# ZEAMMB73_Zm00001d023379 – Pyruvate kinase, Zea mays

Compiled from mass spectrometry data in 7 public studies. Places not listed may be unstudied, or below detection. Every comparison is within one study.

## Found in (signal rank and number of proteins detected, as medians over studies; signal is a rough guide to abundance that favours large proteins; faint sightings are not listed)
- root [rank 150 of 1000 (3 studies, 140 to 230)]
- root (Zea mays with Herbaspirillum seropedicae) [rank 230 of 1000 (1 study)]
- leaf [rank 350 of 1500 (3 studies, 340 to 910)]
- embryo [rank 1100 of 1700 (1 study)]

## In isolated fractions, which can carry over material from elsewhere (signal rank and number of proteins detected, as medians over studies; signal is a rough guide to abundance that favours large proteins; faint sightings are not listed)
- leaf, depleted of abundant proteins [rank 570 of 2100 (1 study)]